A0A287V4Y4 Uncharacterized protein in Hordeum vulgare

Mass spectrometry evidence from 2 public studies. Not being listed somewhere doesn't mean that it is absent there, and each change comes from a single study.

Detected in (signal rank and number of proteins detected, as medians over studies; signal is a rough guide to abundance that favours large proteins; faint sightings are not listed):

  root [#410 of 1900 (1 study)]
  shoot [#660 of 1800 (1 study)]
  root tip [#1700 of 3900 (1 study)]

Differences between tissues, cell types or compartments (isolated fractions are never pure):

  Hordeum vulgare | shoot vs root, untreated | 1.7-fold lower (n=3)